## Xenopus laevis Ubiquitin carboxyl-terminal hydrolase (usp5.S)

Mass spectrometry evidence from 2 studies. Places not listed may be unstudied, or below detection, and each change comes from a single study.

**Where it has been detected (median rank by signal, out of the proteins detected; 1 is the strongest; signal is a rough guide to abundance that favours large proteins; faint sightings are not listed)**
oocytes  #650 of 5100 (1 study)

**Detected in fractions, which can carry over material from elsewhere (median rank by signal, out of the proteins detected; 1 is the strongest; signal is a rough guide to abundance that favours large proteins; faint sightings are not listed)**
D11 blastomere, aspirated subcellular portion  #340 of 1200 (1 study)

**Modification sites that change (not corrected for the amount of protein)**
S756 phosphorylation (A0AUT2): Gwl depletion vs control antibody, 4 h after germinal vesicle breakdown, in progesterone-matured Xenopus laevis oocytes injected with HA-TRIM21 mRNA: 11× lower (n=5)